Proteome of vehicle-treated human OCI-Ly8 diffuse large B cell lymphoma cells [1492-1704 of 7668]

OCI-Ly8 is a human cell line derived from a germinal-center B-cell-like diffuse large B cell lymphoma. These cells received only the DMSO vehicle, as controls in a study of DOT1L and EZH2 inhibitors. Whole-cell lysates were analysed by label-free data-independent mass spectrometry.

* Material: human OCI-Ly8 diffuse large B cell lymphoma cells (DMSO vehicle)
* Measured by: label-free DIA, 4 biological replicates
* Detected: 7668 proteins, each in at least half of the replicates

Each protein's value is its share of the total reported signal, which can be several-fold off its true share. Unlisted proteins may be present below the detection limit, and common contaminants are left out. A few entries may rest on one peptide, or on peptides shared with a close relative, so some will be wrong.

{"Gene": "NHP2", "Accession": "Q9NX24", "Abundance (ppm)": 83}
{"Gene": "ATF1/CREB1", "Accession": "P18846", "Abundance (ppm)": 83}
{"Gene": "NOP14", "Accession": "P78316", "Abundance (ppm)": 83}
{"Gene": "JPT2", "Accession": "Q9H910", "Abundance (ppm)": 83}
{"Gene": "ARPC1A", "Accession": "Q92747", "Abundance (ppm)": 83}
{"Gene": "SLC25A11", "Accession": "Q02978", "Abundance (ppm)": 83}
{"Gene": "PNO1", "Accession": "Q9NRX1", "Abundance (ppm)": 82}
{"Gene": "RNH1", "Accession": "P13489", "Abundance (ppm)": 82}
{"Gene": "MAIP1", "Accession": "Q8WWC4", "Abundance (ppm)": 82}
{"Gene": "PUM3", "Accession": "Q15397", "Abundance (ppm)": 82}
{"Gene": "CISD1", "Accession": "Q9NZ45", "Abundance (ppm)": 82}
{"Gene": "ACOT13", "Accession": "Q9NPJ3", "Abundance (ppm)": 82}
{"Gene": "OSBP", "Accession": "P22059", "Abundance (ppm)": 82}
{"Gene": "AFTPH", "Accession": "Q6ULP2", "Abundance (ppm)": 82}
{"Gene": "LAMTOR4", "Accession": "Q0VGL1", "Abundance (ppm)": 82}
{"Gene": "UTP14A", "Accession": "Q9BVJ6", "Abundance (ppm)": 82}
{"Gene": "PALS2", "Accession": "Q9NZW5", "Abundance (ppm)": 82}
{"Gene": "MRE11", "Accession": "P49959", "Abundance (ppm)": 82}
{"Gene": "POLR1C", "Accession": "O15160", "Abundance (ppm)": 82}
{"Gene": "ITM2B", "Accession": "Q9Y287", "Abundance (ppm)": 81}
{"Gene": "APMAP", "Accession": "Q9HDC9", "Abundance (ppm)": 81}
{"Gene": "ARL8B", "Accession": "Q9NVJ2", "Abundance (ppm)": 81}
{"Gene": "FAM98A", "Accession": "Q8NCA5", "Abundance (ppm)": 81}
{"Gene": "NCBP2/NCBP2L", "Accession": "P52298", "Abundance (ppm)": 81}
{"Gene": "VAT1", "Accession": "Q99536", "Abundance (ppm)": 81}
{"Gene": "MAN1A1", "Accession": "P33908", "Abundance (ppm)": 81}
{"Gene": "USP5", "Accession": "P45974", "Abundance (ppm)": 81}
{"Gene": "UQCR10", "Accession": "Q9UDW1", "Abundance (ppm)": 81}
{"Gene": "DFFA", "Accession": "O00273", "Abundance (ppm)": 81}
{"Gene": "GEMIN5", "Accession": "Q8TEQ6", "Abundance (ppm)": 80}
{"Gene": "LETM1", "Accession": "O95202", "Abundance (ppm)": 80}
{"Gene": "AKAP8", "Accession": "O43823", "Abundance (ppm)": 80}
{"Gene": "DOCK2", "Accession": "Q92608", "Abundance (ppm)": 80}
{"Gene": "PHF14", "Accession": "O94880", "Abundance (ppm)": 80}
{"Gene": "FKBP2", "Accession": "P26885", "Abundance (ppm)": 80}
{"Gene": "LSM3", "Accession": "P62310", "Abundance (ppm)": 80}
{"Gene": "PELP1", "Accession": "Q8IZL8", "Abundance (ppm)": 80}
{"Gene": "NHERF1", "Accession": "O14745", "Abundance (ppm)": 80}
{"Gene": "TNKS1BP1", "Accession": "Q9C0C2", "Abundance (ppm)": 80}
{"Gene": "SLC25A22/SLC25A18", "Accession": "Q9H936", "Abundance (ppm)": 80}
{"Gene": "ZC3H14", "Accession": "Q6PJT7", "Abundance (ppm)": 79}
{"Gene": "PYCR2", "Accession": "Q96C36", "Abundance (ppm)": 79}
{"Gene": "RIDA", "Accession": "P52758", "Abundance (ppm)": 79}
{"Gene": "THY1", "Accession": "P04216", "Abundance (ppm)": 79}
{"Gene": "BAZ1B", "Accession": "Q9UIG0", "Abundance (ppm)": 79}
{"Gene": "SDF2L1", "Accession": "Q9HCN8", "Abundance (ppm)": 79}
{"Gene": "UTP6", "Accession": "Q9NYH9", "Abundance (ppm)": 79}
{"Gene": "SMARCD2", "Accession": "Q92925", "Abundance (ppm)": 79}
{"Gene": "PPP3CA", "Accession": "Q08209", "Abundance (ppm)": 79}
{"Gene": "SEC31A/SEC31B", "Accession": "O94979", "Abundance (ppm)": 79}
{"Gene": "TAX1BP1", "Accession": "Q86VP1", "Abundance (ppm)": 79}
{"Gene": "BST2", "Accession": "Q10589", "Abundance (ppm)": 79}
{"Gene": "POLDIP3", "Accession": "Q9BY77", "Abundance (ppm)": 78}
{"Gene": "PLRG1", "Accession": "O43660", "Abundance (ppm)": 78}
{"Gene": "CERS6/CERS5", "Accession": "Q6ZMG9", "Abundance (ppm)": 78}
{"Gene": "EEF1E1", "Accession": "O43324", "Abundance (ppm)": 78}
{"Gene": "AP2S1", "Accession": "P53680", "Abundance (ppm)": 78}
{"Gene": "GSPT2", "Accession": "Q8IYD1", "Abundance (ppm)": 78}
{"Gene": "APOE", "Accession": "P02649", "Abundance (ppm)": 78}
{"Gene": "GTF2F2", "Accession": "P13984", "Abundance (ppm)": 77}
{"Gene": "SLAIN1", "Accession": "Q8ND83", "Abundance (ppm)": 77}
{"Gene": "LSS", "Accession": "P48449", "Abundance (ppm)": 77}
{"Gene": "UBE2L6", "Accession": "O14933", "Abundance (ppm)": 77}
{"Gene": "MAP2K4", "Accession": "P45985", "Abundance (ppm)": 77}
{"Gene": "CTBP1", "Accession": "Q13363", "Abundance (ppm)": 77}
{"Gene": "SLC4A7", "Accession": "Q9Y6M7", "Abundance (ppm)": 77}
{"Gene": "TECR", "Accession": "Q9NZ01", "Abundance (ppm)": 77}
{"Gene": "RAP1B", "Accession": "P61224", "Abundance (ppm)": 77}
{"Gene": "MRPS18B", "Accession": "Q9Y676", "Abundance (ppm)": 77}
{"Gene": "PSPC1", "Accession": "Q8WXF1", "Abundance (ppm)": 77}
{"Gene": "RHEB", "Accession": "Q15382", "Abundance (ppm)": 77}
{"Gene": "DCAF13", "Accession": "Q9NV06", "Abundance (ppm)": 77}
{"Gene": "LRBA", "Accession": "P50851", "Abundance (ppm)": 77}
{"Gene": "MPHOSPH10", "Accession": "O00566", "Abundance (ppm)": 77}
{"Gene": "PCMT1", "Accession": "P22061", "Abundance (ppm)": 77}
{"Gene": "REL", "Accession": "Q04864", "Abundance (ppm)": 77}
{"Gene": "RFC4", "Accession": "P35249", "Abundance (ppm)": 77}
{"Gene": "CUL4B", "Accession": "Q13620", "Abundance (ppm)": 77}
{"Gene": "HAUS2", "Accession": "Q9NVX0", "Abundance (ppm)": 77}
{"Gene": "ATP5ME", "Accession": "P56385", "Abundance (ppm)": 77}
{"Gene": "CD81", "Accession": "P60033", "Abundance (ppm)": 77}
{"Gene": "DR1", "Accession": "Q01658", "Abundance (ppm)": 76}
{"Gene": "CDCA5", "Accession": "Q96FF9", "Abundance (ppm)": 76}
{"Gene": "PRRC2A", "Accession": "P48634", "Abundance (ppm)": 76}
{"Gene": "LIN7C/LIN7A", "Accession": "Q9NUP9", "Abundance (ppm)": 76}
{"Gene": "SRPRB", "Accession": "Q9Y5M8", "Abundance (ppm)": 76}
{"Gene": "DNAJB1", "Accession": "P25685", "Abundance (ppm)": 76}
{"Gene": "RBM12", "Accession": "Q9NTZ6", "Abundance (ppm)": 76}
{"Gene": "MRPS9", "Accession": "P82933", "Abundance (ppm)": 76}
{"Gene": "RPRD1B", "Accession": "Q9NQG5", "Abundance (ppm)": 76}
{"Gene": "HERC2", "Accession": "O95714", "Abundance (ppm)": 76}
{"Gene": "MRPS34", "Accession": "P82930", "Abundance (ppm)": 76}
{"Gene": "MRPL34", "Accession": "Q9BQ48", "Abundance (ppm)": 76}
{"Gene": "CAMK4", "Accession": "Q16566", "Abundance (ppm)": 76}
{"Gene": "FIG4", "Accession": "Q92562", "Abundance (ppm)": 76}
{"Gene": "CD72", "Accession": "P21854", "Abundance (ppm)": 76}
{"Gene": "SNX6", "Accession": "Q9UNH7", "Abundance (ppm)": 76}
{"Gene": "SDF4", "Accession": "Q9BRK5", "Abundance (ppm)": 76}
{"Gene": "YEATS2", "Accession": "Q9ULM3", "Abundance (ppm)": 76}
{"Gene": "MRPL20", "Accession": "Q9BYC9", "Abundance (ppm)": 76}
{"Gene": "RAB21", "Accession": "Q9UL25", "Abundance (ppm)": 76}
{"Gene": "RPAP3", "Accession": "Q9H6T3", "Abundance (ppm)": 76}
{"Gene": "VPS4B", "Accession": "O75351", "Abundance (ppm)": 75}
{"Gene": "DDX56", "Accession": "Q9NY93", "Abundance (ppm)": 75}
{"Gene": "SMNDC1", "Accession": "O75940", "Abundance (ppm)": 75}
{"Gene": "LIMA1/LIMD2", "Accession": "Q9UHB6", "Abundance (ppm)": 75}
{"Gene": "PPHLN1", "Accession": "Q8NEY8", "Abundance (ppm)": 75}
{"Gene": "IPO4", "Accession": "Q8TEX9", "Abundance (ppm)": 75}
{"Gene": "OPA1", "Accession": "O60313", "Abundance (ppm)": 75}
{"Gene": "C7orf25", "Accession": "Q9BPX7", "Abundance (ppm)": 75}
{"Gene": "MCMBP", "Accession": "Q9BTE3", "Abundance (ppm)": 75}
{"Gene": "APIP", "Accession": "Q96GX9", "Abundance (ppm)": 75}
{"Gene": "DYNC1I2", "Accession": "Q13409", "Abundance (ppm)": 75}
{"Gene": "LRRC40", "Accession": "Q9H9A6", "Abundance (ppm)": 75}
{"Gene": "RELA", "Accession": "Q04206", "Abundance (ppm)": 75}
{"Gene": "GSR", "Accession": "P00390", "Abundance (ppm)": 75}
{"Gene": "NDUFS6", "Accession": "O75380", "Abundance (ppm)": 75}
{"Gene": "SERPINB9", "Accession": "P50453", "Abundance (ppm)": 74}
{"Gene": "AURKB", "Accession": "Q96GD4", "Abundance (ppm)": 74}
{"Gene": "PTPN11", "Accession": "Q06124", "Abundance (ppm)": 74}
{"Gene": "NCAPG", "Accession": "Q9BPX3", "Abundance (ppm)": 74}
{"Gene": "ATL3", "Accession": "Q6DD88", "Abundance (ppm)": 74}
{"Gene": "DNAJC2", "Accession": "Q99543", "Abundance (ppm)": 74}
{"Gene": "CLPX", "Accession": "O76031", "Abundance (ppm)": 74}
{"Gene": "EBNA1BP2", "Accession": "Q99848", "Abundance (ppm)": 74}
{"Gene": "EIF3M", "Accession": "Q7L2H7", "Abundance (ppm)": 74}
{"Gene": "NSUN6", "Accession": "Q8TEA1", "Abundance (ppm)": 74}
{"Gene": "KPNA3", "Accession": "O00505", "Abundance (ppm)": 74}
{"Gene": "LACTB2", "Accession": "Q53H82", "Abundance (ppm)": 74}
{"Gene": "AP3S1", "Accession": "Q92572", "Abundance (ppm)": 74}
{"Gene": "DDX23", "Accession": "Q9BUQ8", "Abundance (ppm)": 74}
{"Gene": "MRPL44", "Accession": "Q9H9J2", "Abundance (ppm)": 73}
{"Gene": "TSR1", "Accession": "Q2NL82", "Abundance (ppm)": 73}
{"Gene": "TRIM72", "Accession": "Q6ZMU5", "Abundance (ppm)": 73}
{"Gene": "DAP3", "Accession": "P51398", "Abundance (ppm)": 73}
{"Gene": "SAAL1", "Accession": "Q96ER3", "Abundance (ppm)": 73}
{"Gene": "CCAR1", "Accession": "Q8IX12", "Abundance (ppm)": 73}
{"Gene": "SNX5", "Accession": "Q9Y5X3", "Abundance (ppm)": 73}
{"Gene": "OXA1L", "Accession": "Q15070", "Abundance (ppm)": 73}
{"Gene": "RBM26", "Accession": "Q5T8P6", "Abundance (ppm)": 73}
{"Gene": "GATAD2A", "Accession": "Q86YP4", "Abundance (ppm)": 73}
{"Gene": "ABHD10", "Accession": "Q9NUJ1", "Abundance (ppm)": 73}
{"Gene": "BRD4/BRD3", "Accession": "O60885", "Abundance (ppm)": 73}
{"Gene": "VPS53", "Accession": "Q5VIR6", "Abundance (ppm)": 73}
{"Gene": "APLP2", "Accession": "Q06481", "Abundance (ppm)": 73}
{"Gene": "NOB1", "Accession": "Q9ULX3", "Abundance (ppm)": 73}
{"Gene": "VPS51", "Accession": "Q9UID3", "Abundance (ppm)": 73}
{"Gene": "PYCR3", "Accession": "Q53H96", "Abundance (ppm)": 72}
{"Gene": "METAP1", "Accession": "P53582", "Abundance (ppm)": 72}
{"Gene": "MCTS1/MCTS2", "Accession": "Q9ULC4", "Abundance (ppm)": 72}
{"Gene": "STRN3", "Accession": "Q13033", "Abundance (ppm)": 72}
{"Gene": "NDUFA12", "Accession": "Q9UI09", "Abundance (ppm)": 72}
{"Gene": "PRKAR1A", "Accession": "P10644", "Abundance (ppm)": 72}
{"Gene": "TRMT1", "Accession": "Q9NXH9", "Abundance (ppm)": 72}
{"Gene": "STK24/STK26/STK25", "Accession": "Q9Y6E0", "Abundance (ppm)": 72}
{"Gene": "FOXK1/FOXK2", "Accession": "P85037", "Abundance (ppm)": 72}
{"Gene": "PBDC1", "Accession": "Q9BVG4", "Abundance (ppm)": 72}
{"Gene": "ZPR1", "Accession": "O75312", "Abundance (ppm)": 72}
{"Gene": "TRIP13", "Accession": "Q15645", "Abundance (ppm)": 72}
{"Gene": "ATP6AP1", "Accession": "Q15904", "Abundance (ppm)": 72}
{"Gene": "TUBGCP2", "Accession": "Q9BSJ2", "Abundance (ppm)": 72}
{"Gene": "BLTP2", "Accession": "Q14667", "Abundance (ppm)": 72}
{"Gene": "PASK", "Accession": "Q96RG2", "Abundance (ppm)": 72}
{"Gene": "TXNDC12", "Accession": "O95881", "Abundance (ppm)": 72}
{"Gene": "SLC12A2", "Accession": "P55011", "Abundance (ppm)": 71}
{"Gene": "ZNF585A/ZNF248", "Accession": "Q6P3V2", "Abundance (ppm)": 71}
{"Gene": "SLC25A12/SLC25A13", "Accession": "O75746", "Abundance (ppm)": 71}
{"Gene": "PUS7", "Accession": "Q96PZ0", "Abundance (ppm)": 71}
{"Gene": "RPA3", "Accession": "P35244", "Abundance (ppm)": 71}
{"Gene": "PHF6", "Accession": "Q8IWS0", "Abundance (ppm)": 71}
{"Gene": "NOC2L", "Accession": "Q9Y3T9", "Abundance (ppm)": 71}
{"Gene": "RCL1", "Accession": "Q9Y2P8", "Abundance (ppm)": 71}
{"Gene": "SLC25A6", "Accession": "P12236", "Abundance (ppm)": 71}
{"Gene": "CCNB1", "Accession": "P14635", "Abundance (ppm)": 71}
{"Gene": "LONP1", "Accession": "P36776", "Abundance (ppm)": 71}
{"Gene": "TLN2", "Accession": "Q9Y4G6", "Abundance (ppm)": 71}
{"Gene": "DCTN2", "Accession": "Q13561", "Abundance (ppm)": 71}
{"Gene": "SMAP1", "Accession": "Q8IYB5", "Abundance (ppm)": 71}
{"Gene": "RBM4", "Accession": "Q9BWF3", "Abundance (ppm)": 70}
{"Gene": "WDFY4", "Accession": "Q6ZS81", "Abundance (ppm)": 70}
{"Gene": "MRPS18A", "Accession": "Q9NVS2", "Abundance (ppm)": 70}
{"Gene": "PLAA", "Accession": "Q9Y263", "Abundance (ppm)": 70}
{"Gene": "CRIP1", "Accession": "P50238", "Abundance (ppm)": 70}
{"Gene": "RBM10", "Accession": "P98175", "Abundance (ppm)": 70}
{"Gene": "CHID1", "Accession": "Q9BWS9", "Abundance (ppm)": 70}
{"Gene": "COPS2", "Accession": "P61201", "Abundance (ppm)": 70}
{"Gene": "HJURP", "Accession": "Q8NCD3", "Abundance (ppm)": 70}
{"Gene": "MRPL13", "Accession": "Q9BYD1", "Abundance (ppm)": 70}
{"Gene": "MRPS33", "Accession": "Q9Y291", "Abundance (ppm)": 70}
{"Gene": "POLR2F", "Accession": "P61218", "Abundance (ppm)": 70}
{"Gene": "LRRK1", "Accession": "Q38SD2", "Abundance (ppm)": 70}
{"Gene": "HUWE1", "Accession": "Q7Z6Z7", "Abundance (ppm)": 70}
{"Gene": "POLR1A", "Accession": "O95602", "Abundance (ppm)": 70}
{"Gene": "SYPL1", "Accession": "Q16563", "Abundance (ppm)": 70}
{"Gene": "CCDC137", "Accession": "Q6PK04", "Abundance (ppm)": 70}
{"Gene": "PGP", "Accession": "A6NDG6", "Abundance (ppm)": 69}
{"Gene": "ACSL4", "Accession": "O60488", "Abundance (ppm)": 69}
{"Gene": "TES", "Accession": "Q9UGI8", "Abundance (ppm)": 69}
{"Gene": "METAP2", "Accession": "P50579", "Abundance (ppm)": 69}
{"Gene": "RRP8", "Accession": "O43159", "Abundance (ppm)": 69}
{"Gene": "WDR36", "Accession": "Q8NI36", "Abundance (ppm)": 69}
{"Gene": "CCDC43", "Accession": "Q96MW1", "Abundance (ppm)": 69}
{"Gene": "RAD50", "Accession": "Q92878", "Abundance (ppm)": 69}
{"Gene": "WDR82", "Accession": "Q6UXN9", "Abundance (ppm)": 69}
{"Gene": "CSNK1A1", "Accession": "P48729", "Abundance (ppm)": 69}
{"Gene": "PPME1", "Accession": "Q9Y570", "Abundance (ppm)": 69}
{"Gene": "RPS6KA1/RPS6KA3/RPS6KA2/…", "Accession": "Q15418", "Abundance (ppm)": 69}
{"Gene": "HEATR1", "Accession": "Q9H583", "Abundance (ppm)": 69}
{"Gene": "MRPS35", "Accession": "P82673", "Abundance (ppm)": 69}
{"Gene": "ZRANB2", "Accession": "O95218", "Abundance (ppm)": 69}
{"Gene": "M6PR", "Accession": "P20645", "Abundance (ppm)": 69}
{"Gene": "SH3GLB1", "Accession": "Q9Y371", "Abundance (ppm)": 69}
{"Gene": "FASTKD1", "Accession": "Q53R41", "Abundance (ppm)": 69}